== TSC3 – Serine palmitoyltransferase-regulating protein TSC3 in Saccharomyces cerevisiae ==

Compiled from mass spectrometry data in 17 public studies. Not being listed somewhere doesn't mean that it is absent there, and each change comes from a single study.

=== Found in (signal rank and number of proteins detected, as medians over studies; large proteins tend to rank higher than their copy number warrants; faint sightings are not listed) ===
• cultured cells: rank 2100 of 4100 (13 studies, middle half 1800 to 2600)

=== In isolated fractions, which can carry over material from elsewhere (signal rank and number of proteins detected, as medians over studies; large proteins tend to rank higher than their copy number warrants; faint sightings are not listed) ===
• cultured cells, nucleus: rank 790 of 3300 (1 study)
• cultured cells, vacuolar membrane: rank 710 of 2600 (1 study)
• cultured cells, 6,000 g pellet: rank 1100 of 4000 (1 study)

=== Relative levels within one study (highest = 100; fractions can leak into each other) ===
• fractions of cultured cells: 6,000 g pellet 100, 3,000 g pellet 99, 1,000 g pellet 74, 12,000 g pellet 44, down to 24,000 g pellet 24

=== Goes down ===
• clarified lysate of Saccharomyces cerevisiae BY4742 cells from log-phase culture; desiccated and rehydrated soluble fraction vs total lysate: 5.1× (n=3)

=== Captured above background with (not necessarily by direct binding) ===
• anti-ALFA pull-downs from Saccharomyces cerevisiae cells; ALFA-tagged Lcb1 pull-down vs untagged control pull-down: quantified only in Lcb1 wild type (n=3)
• anti-ALFA pull-downs from Saccharomyces cerevisiae cells; ALFA-tagged Lcb1 lacking transmembrane helix 1 pull-down vs untagged control pull-down: quantified only in Lcb1 ΔTM1 (n=3)